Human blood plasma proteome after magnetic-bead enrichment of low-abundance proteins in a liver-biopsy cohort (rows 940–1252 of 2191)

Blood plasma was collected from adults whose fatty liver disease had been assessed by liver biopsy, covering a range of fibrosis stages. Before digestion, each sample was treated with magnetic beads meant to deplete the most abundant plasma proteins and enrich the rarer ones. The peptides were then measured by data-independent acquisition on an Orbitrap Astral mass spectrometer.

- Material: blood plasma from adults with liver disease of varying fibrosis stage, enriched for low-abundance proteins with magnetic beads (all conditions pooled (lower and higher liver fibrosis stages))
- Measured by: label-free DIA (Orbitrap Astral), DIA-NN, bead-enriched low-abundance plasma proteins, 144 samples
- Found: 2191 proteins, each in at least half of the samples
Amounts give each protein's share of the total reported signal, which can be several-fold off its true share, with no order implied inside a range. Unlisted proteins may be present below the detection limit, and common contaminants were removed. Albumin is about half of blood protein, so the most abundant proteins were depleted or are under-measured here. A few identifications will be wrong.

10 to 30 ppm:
Gene	Protein id	Name
AAMDC	Q9H7C9	Mth938 domain-containing protein
ABCE1	P61221	ATP-binding cassette sub-family E member 1
ABI3BP	Q7Z7G0	Target of Nesh-SH3
ACIN1	Q9UKV3	Apoptotic chromatin condensation inducer in the nucleus
ACTR2	P61160	Actin-related protein 2
ACTR3	P61158	Actin-related protein 3
ADAMTS13	Q76LX8	A disintegrin and metalloproteinase with thrombospondin motifs 13
ADH1A	P07327	Alcohol dehydrogenase 1A
ADH5	P11766	Alcohol dehydrogenase class-3
AEBP1	Q8IUX7	Adipocyte enhancer-binding protein 1
AHCYL1	O43865	S-adenosylhomocysteine hydrolase-like protein 1
AKR7A2	O43488	Aflatoxin B1 aldehyde reductase member 2
ANK1	P16157	Ankyrin-1
ANXA2	P07355	Annexin A2
AP3B1	O00203	AP-3 complex subunit beta-1
ARG1	P05089	Arginase-1
ARHGAP4	P98171	Rho GTPase-activating protein 4
ARHGDIA	P52565	Rho GDP-dissociation inhibitor 1
ARPC1B	O15143	Actin-related protein 2/3 complex subunit 1B
ARPC2	O15144	Actin-related protein 2/3 complex subunit 2
ARPC3	O15145	Actin-related protein 2/3 complex subunit 3
ATF6B	Q99941	Cyclic AMP-dependent transcription factor ATF-6 beta
B4GALT1	P15291	Beta-1,4-galactosyltransferase 1
BGN	P21810	Biglycan
BZW2	Q9Y6E2	eIF5-mimic protein 1
CA3	P07451	Carbonic anhydrase 3
CACYBP	Q9HB71	Calcyclin-binding protein
CAPG	P40121	Macrophage-capping protein
CBX3	Q13185	Chromobox protein homolog 3
CCAR1	Q8IX12	Cell division cycle and apoptosis regulator protein 1
CCDC126	Q96EE4	Coiled-coil domain-containing protein 126
CCDC80	Q76M96	Coiled-coil domain-containing protein 80
CCL21	O00585	C-C motif chemokine 21
CCT8	P50990	T-complex protein 1 subunit theta
CD163	Q86VB7	Scavenger receptor cysteine-rich type 1 protein M130
CD59	P13987	CD59 glycoprotein
CDC42	P60953	Cell division control protein 42 homolog
CDH13	P55290	Cadherin-13
CDV3	Q9UKY7	Protein CDV3 homolog
CFHR2	P36980	Complement factor H-related protein 2
CHGA	P10645	Chromogranin-A
CHMP4B	Q9H444	Charged multivesicular body protein 4b
CILP	O75339	Cartilage intermediate layer protein 1
CKAP5	Q14008	Cytoskeleton-associated protein 5
CLINT1	Q14677	Clathrin interactor 1
CNDP2	Q96KP4	Cytosolic non-specific dipeptidase
CNN2	Q99439	Calponin-2
CNTN1	Q12860	Contactin-1
COTL1	Q14019	Coactosin-like protein
CPQ	Q9Y646	Carboxypeptidase Q
CSK	P41240	Tyrosine-protein kinase CSK
CSNK2A1	P68400	Casein kinase II subunit alpha
CSNK2B	P67870	Casein kinase II subunit beta
CTHRC1	Q96CG8	Collagen triple helix repeat-containing protein 1
CTSB	P07858	Cathepsin B
CYB5R3	P00387	NADH-cytochrome b5 reductase 3
CYFIP2	Q96F07	Cytoplasmic FMR1-interacting protein 2
DAG1	Q14118	Dystroglycan 1
DARS1	P14868	Aspartate--tRNA ligase, cytoplasmic
DCTN4	Q9UJW0	Dynactin subunit 4
DDX3X	O00571	ATP-dependent RNA helicase DDX3X
DHX9	Q08211	ATP-dependent RNA helicase A
DNAJA1	P31689	DnaJ homolog subfamily A member 1
DNAJC8	O75937	DnaJ homolog subfamily C member 8
DNASE1L3	Q13609	Deoxyribonuclease gamma
DNM2	P50570	Dynamin-2
DOCK2	Q92608	Dedicator of cytokinesis protein 2
DRG2	P55039	Developmentally-regulated GTP-binding protein 2
DTYMK	P23919	Thymidylate kinase
DYNLL2	Q96FJ2	Dynein light chain 2, cytoplasmic
EEF1D	P29692	Elongation factor 1-delta
EEF1G	P26641	Elongation factor 1-gamma
EEF2	P13639	Elongation factor 2
EFHD2	Q96C19	EF-hand domain-containing protein D2
EIF2AK2	P19525	Interferon-induced, double-stranded RNA-activated protein kinase
EIF2B4	Q9UI10	Translation initiation factor eIF2B subunit delta
EIF3A	Q14152	Eukaryotic translation initiation factor 3 subunit A
EIF3D	O15371	Eukaryotic translation initiation factor 3 subunit D
EIF4G1	Q04637	Eukaryotic translation initiation factor 4 gamma 1
EIF5B	O60841	Eukaryotic translation initiation factor 5B
ELANE	P08246	Neutrophil elastase
ELMO1	Q92556	Engulfment and cell motility protein 1
ENO2	P09104	Gamma-enolase
ENTPD6	O75354	Ectonucleoside triphosphate diphosphohydrolase 6
EPB41L2	O43491	Band 4.1-like protein 2
EPX	P11678	Eosinophil peroxidase
FAM20C	Q8IXL6	Extracellular serine/threonine protein kinase FAM20C
FBL	P22087	rRNA 2'-O-methyltransferase fibrillarin
FBLN7	Q53RD9	Fibulin-7
FGFBP2	Q9BYJ0	Fibroblast growth factor-binding protein 2
FGFR1	P11362	Fibroblast growth factor receptor 1
FIBP	O43427	Acidic fibroblast growth factor intracellular-binding protein
FKBP1A	P62942	Peptidyl-prolyl cis-trans isomerase FKBP1A
FLII	Q13045	Protein flightless-1 homolog
FLNB	O75369	Filamin-B
FN3K	Q9H479	Fructosamine-3-kinase
FUBP1	Q96AE4	Far upstream element-binding protein 1
G6PD	P11413	Glucose-6-phosphate 1-dehydrogenase
GANAB	Q14697	Neutral alpha-glucosidase AB
GCG	P01275	Pro-glucagon
GCLC	P48506	Glutamate--cysteine ligase catalytic subunit
GDF15	Q99988	Growth/differentiation factor 15
GNAZ	P19086	Guanine nucleotide-binding protein G(z) subunit alpha
GPX4	P36969	Phospholipid hydroperoxide glutathione peroxidase GPX4
GSTM1	P09488	Glutathione S-transferase Mu 1
GTPBP1	O00178	GTP-binding protein 1
H1-0	P07305	Histone H1.0
H2BC26	Q8N257	Histone H2B type 3-B
HCLS1	P14317	Hematopoietic lineage cell-specific protein
HEBP1	Q9NRV9	Heme-binding protein 1
HMGB3	O15347	High mobility group protein B3
HNRNPAB	Q99729	Heterogeneous nuclear ribonucleoprotein A/B
HNRNPDL	O14979	Heterogeneous nuclear ribonucleoprotein D-like
HNRNPH1	P31943	Heterogeneous nuclear ribonucleoprotein H
HNRNPH3	P31942	Heterogeneous nuclear ribonucleoprotein H3
HP1BP3	Q5SSJ5	Heterochromatin protein 1-binding protein 3
HSD17B4	P51659	Peroxisomal multifunctional enzyme type 2
HSPD1	P10809	60 kDa heat shock protein, mitochondrial
ICAM1	P05362	Intercellular adhesion molecule 1
ICAM2	P13598	Intercellular adhesion molecule 2
ICAM3	P32942	Intercellular adhesion molecule 3
ICOSLG	O75144	ICOS ligand
IGHV1-24	A0A0C4DH33	Immunoglobulin heavy variable 1-24
IGHV1-45	A0A0A0MS14	Immunoglobulin heavy variable 1-45
IGHV1-69-2	A0A0G2JMI3	Immunoglobulin heavy variable 1-69-2
IGHV3-35	A0A0C4DH35	Probable non-functional immunoglobulin heavy variable 3-35
IGLV3-27	P01718	Immunoglobulin lambda variable 3-27
IGLV4-60	A0A075B6I1	Immunoglobulin lambda variable 4-60
IHH	Q14623	Indian hedgehog protein
IL6ST	P40189	Interleukin-6 receptor subunit beta
INHBB	P09529	Inhibin beta B chain
INTS5	Q6P9B9	Integrator complex subunit 5
KARS1	Q15046	Lysine--tRNA ligase
KIAA0319L	Q8IZA0	Dyslexia-associated protein KIAA0319-like protein
KIF2A	O00139	Kinesin-like protein KIF2A
LAMP1	P11279	Lysosome-associated membrane glycoprotein 1
LAP3	P28838	Cytosol aminopeptidase
LIPC	P11150	Hepatic triacylglycerol lipase
LMNA	P02545	Prelamin-A/C
LRBA	P50851	Lipopolysaccharide-responsive and beige-like anchor protein
LRPPRC	P42704	Leucine-rich PPR motif-containing protein, mitochondrial
LRRC47	Q8N1G4	Leucine-rich repeat-containing protein 47
LTA4H	P09960	Leukotriene A-4 hydrolase
LYN	P07948	Tyrosine-protein kinase Lyn
MACROH2A1	O75367	Core histone macro-H2A.1
MANF	P55145	Mesencephalic astrocyte-derived neurotrophic factor
MAPRE1	Q15691	Microtubule-associated protein RP/EB family member 1
MARCO	Q9UEW3	Macrophage receptor MARCO
MB	P02144	Myoglobin
MDH1	P40925	Malate dehydrogenase, cytoplasmic
MIA	Q16674	Melanoma-derived growth regulatory protein
MIF	P14174	Macrophage migration inhibitory factor
MMP14	P50281	Matrix metalloproteinase-14
MSLN	Q13421	Mesothelin
MTHFD1	P11586	C-1-tetrahydrofolate synthase, cytoplasmic
MYCT1	Q8N699	Myc target protein 1
MYH10	P35580	Myosin-10
MYH2	Q9UKX2	Myosin-2
MYH4	Q9Y623	Myosin-4
MYL4	P12829	Myosin light chain 4
MYO18A	Q92614	Unconventional myosin-XVIIIa
MYO1F	O00160	Unconventional myosin-If
NAA15	Q9BXJ9	N-alpha-acetyltransferase 15, NatA auxiliary subunit
NANS	Q9NR45	N-acetylneuraminate-9-phosphate synthase
NAPA	P54920	Alpha-soluble NSF attachment protein
NARS1	O43776	Asparagine--tRNA ligase, cytoplasmic
NCAM1	P13591	Neural cell adhesion molecule 1
NCF1	P14598	Neutrophil cytosol factor 1
NCF2	P19878	Neutrophil cytosol factor 2
NCKAP1L	P55160	Nck-associated protein 1-like
NDUFV1	P49821	NADH dehydrogenase [ubiquinone] flavoprotein 1, mitochondrial
NHERF1	O14745	Na(+)/H(+) exchange regulatory cofactor NHE-RF1
NOTUM	Q6P988	Palmitoleoyl-protein carboxylesterase NOTUM
OLFM1	Q99784	Noelin
PAFAH1B2	P68402	Platelet-activating factor acetylhydrolase IB subunit alpha2
PDCD6IP	Q8WUM4	Programmed cell death 6-interacting protein
PDS5B	Q9NTI5	Sister chromatid cohesion protein PDS5 homolog B
PEBP1	P30086	Phosphatidylethanolamine-binding protein 1
PEF1	Q9UBV8	Peflin
PF4V1	P10720	Platelet factor 4 variant
PIN4	Q9Y237	Peptidyl-prolyl cis-trans isomerase NIMA-interacting 4
PLA1A	Q53H76	Phospholipase A1 member A
PLIN1	O60240	Perilipin-1
PNP	P00491	Purine nucleoside phosphorylase
PODN	Q7Z5L7	Podocan
PRKAR1A	P10644	cAMP-dependent protein kinase type I-alpha regulatory subunit
PRKCD	Q05655	Protein kinase C delta type
PRNP	P04156	Major prion protein
PRTN3	P24158	Myeloblastin
PSMA1	P25786	Proteasome subunit alpha type-1
PSMC1	P62191	26S proteasome regulatory subunit 4
PSMD1	Q99460	26S proteasome non-ATPase regulatory subunit 1
PSMD12	O00232	26S proteasome non-ATPase regulatory subunit 12
PSMD2	Q13200	26S proteasome non-ATPase regulatory subunit 2
PSMD5	Q16401	26S proteasome non-ATPase regulatory subunit 5
PSME2	Q9UL46	Proteasome activator complex subunit 2
PSTPIP1	O43586	Proline-serine-threonine phosphatase-interacting protein 1
PURA	Q00577	Transcriptional activator protein Pur-alpha
PYGL	P06737	Glycogen phosphorylase, liver form
RAB10	P61026	Ras-related protein Rab-10
RAB11B	Q15907	Ras-related protein Rab-11B
RAB1B	Q9H0U4	Ras-related protein Rab-1B
RAB8B	Q92930	Ras-related protein Rab-8B
RABL6	Q3YEC7	Rab-like protein 6
RACK1	P63244	Small ribosomal subunit protein RACK1
RALY	Q9UKM9	RNA-binding protein Raly
RAP1A	P62834	Ras-related protein Rap-1A
RAP2B	P61225	Ras-related protein Rap-2b
RBM8A	Q9Y5S9	RNA-binding protein 8A
RCN1	Q15293	Reticulocalbin-1
RELN	P78509	Reelin
RGS10	O43665	Regulator of G-protein signaling 10
RIC8A	Q9NPQ8	Chaperone Ric-8A
RNASE1	P07998	Ribonuclease pancreatic
ROCK1	Q13464	Rho-associated protein kinase 1
ROCK2	O75116	Rho-associated protein kinase 2
RPL10	P27635	Large ribosomal subunit protein uL16
RPL12	P30050	Large ribosomal subunit protein uL11
RPL15	P61313	Large ribosomal subunit protein eL15
RPL17	P18621	Large ribosomal subunit protein uL22
RPL18	Q07020	Large ribosomal subunit protein eL18
RPL3	P39023	Large ribosomal subunit protein uL3
RPL5	P46777	Large ribosomal subunit protein uL18
RPS16	P62249	Small ribosomal subunit protein uS9
RPS18	P62269	Small ribosomal subunit protein uS13
RPS20	P60866	Small ribosomal subunit protein uS10
RPS24	P62847	Small ribosomal subunit protein eS24
RPS4X	P62701	Small ribosomal subunit protein eS4, X isoform
RPS6	P62753	Small ribosomal subunit protein eS6
RPSA	P08865	Small ribosomal subunit protein uS2
RTRAF	Q9Y224	RNA transcription, translation and transport factor protein
RUVBL1	Q9Y265	RuvB-like 1
S100A11	P31949	Protein S100-A11
SEPTIN11	Q9NVA2	Septin-11
SEPTIN4	O43236	Septin-4
SERPINA11	Q86U17	Serpin A11
SFRP2	Q96HF1	Secreted frizzled-related protein 2
SH3BP1	Q9Y3L3	SH3 domain-binding protein 1
SLK	Q9H2G2	STE20-like serine/threonine-protein kinase
SMC3	Q9UQE7	Structural maintenance of chromosomes protein 3
SNRNP70	P08621	U1 small nuclear ribonucleoprotein 70 kDa
SNRPA	P09012	U1 small nuclear ribonucleoprotein A
SNRPB/SNRPN	P14678	Small nuclear ribonucleoprotein-associated proteins B and B'
SNRPD2	P62316	Small nuclear ribonucleoprotein Sm D2
SNRPD3	P62318	Small nuclear ribonucleoprotein Sm D3
SNX2	O60749	Sorting nexin-2
SNX3	O60493	Sorting nexin-3
SNX5	Q9Y5X3	Sorting nexin-5
SORD	Q00796	Sorbitol dehydrogenase
SPN	P16150	Leukosialin
SPTA1	P02549	Spectrin alpha chain, erythrocytic 1
SRP14	P37108	Signal recognition particle 14 kDa protein
STC2	O76061	Stanniocalcin-2
STK26	Q9P289	Serine/threonine-protein kinase 26
STXBP5	Q5T5C0	Syntaxin-binding protein 5
SYTL4	Q96C24	Synaptotagmin-like protein 4
TAF15	Q92804	TATA-binding protein-associated factor 2N
TAOK1	Q7L7X3	Serine/threonine-protein kinase TAO1
TAOK3	Q9H2K8	Serine/threonine-protein kinase TAO3
TBC1D10C	Q8IV04	Carabin
TCP1	P17987	T-complex protein 1 subunit alpha
TJP2	Q9UDY2	Tight junction protein 2
TKFC	Q3LXA3	Triokinase/FMN cyclase
TMPO	P42167	Lamina-associated polypeptide 2, isoforms beta/gamma
TOP2A	P11388	DNA topoisomerase 2-alpha
TPI1	P60174	Triosephosphate isomerase
TPM1	P09493	Tropomyosin alpha-1 chain
TPM2	P07951	Tropomyosin beta chain
TRA2B	P62995	Transformer-2 protein homolog beta
TRIM25	Q14258	E3 ubiquitin/ISG15 ligase TRIM25
UBE2M	P61081	NEDD8-conjugating enzyme Ubc12
UBE2N	P61088	Ubiquitin-conjugating enzyme E2 N
UBE2V1	Q13404	Ubiquitin-conjugating enzyme E2 variant 1
USP24	Q9UPU5	Ubiquitin carboxyl-terminal hydrolase 24
VARS1	P26640	Valine--tRNA ligase
VASP	P50552	Vasodilator-stimulated phosphoprotein
VCP	P55072	Transitional endoplasmic reticulum ATPase
WASF2	Q9Y6W5	Actin-binding protein WASF2
WNK1	Q9H4A3	Serine/threonine-protein kinase WNK1
YWHAE	P62258	14-3-3 protein epsilon
ZG16	O60844	Zymogen granule membrane protein 16
ZNF207	O43670	BUB3-interacting and GLEBS motif-containing protein ZNF207

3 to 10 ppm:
Gene name	Accession	Name
AIMP1	Q12904	Aminoacyl tRNA synthase complex-interacting multifunctional protein 1
CWC22	Q9HCG8	Pre-mRNA-splicing factor CWC22 homolog
DBI	P07108	Acyl-CoA-binding protein
DNAJB11	Q9UBS4	DnaJ homolog subfamily B member 11
EIF2B3	Q9NR50	Translation initiation factor eIF2B subunit gamma
FAT1	Q14517	Protocadherin Fat 1
FCN1	O00602	Ficolin-1
FES	P07332	Tyrosine-protein kinase Fes/Fps
GLRX	P35754	Glutaredoxin-1
GPT	P24298	Alanine aminotransferase 1
H1-10	Q92522	Histone H1.10
HS6ST3	Q8IZP7	Heparan-sulfate 6-O-sulfotransferase 3
IDH2	P48735	Isocitrate dehydrogenase [NADP], mitochondrial
MYLK	Q15746	Myosin light chain kinase, smooth muscle
NDNF	Q8TB73	Protein NDNF
NEXN	Q0ZGT2	Nexilin
NSFL1C	Q9UNZ2	NSFL1 cofactor p47
PGM2	Q96G03	Phosphopentomutase
PROCR	Q9UNN8	Endothelial protein C receptor
PSMC2	P35998	26S proteasome regulatory subunit 7
PSMD4	P55036	26S proteasome non-ATPase regulatory subunit 4
PSMD7	P51665	26S proteasome non-ATPase regulatory subunit 7
RHOG	P84095	Rho-related GTP-binding protein RhoG
RPL24	P83731	Large ribosomal subunit protein eL24
RUVBL2	Q9Y230	RuvB-like 2
SLC3A2	P08195	Amino acid transporter heavy chain SLC3A2
SMC4	Q9NTJ3	Structural maintenance of chromosomes protein 4
SNRPE	P62304	Small nuclear ribonucleoprotein E
ST8SIA4	Q92187	CMP-N-acetylneuraminate-poly-alpha-2,8-sialyltransferase
TNIK	Q9UKE5	TRAF2 and NCK-interacting protein kinase
VAV1	P15498	Proto-oncogene vav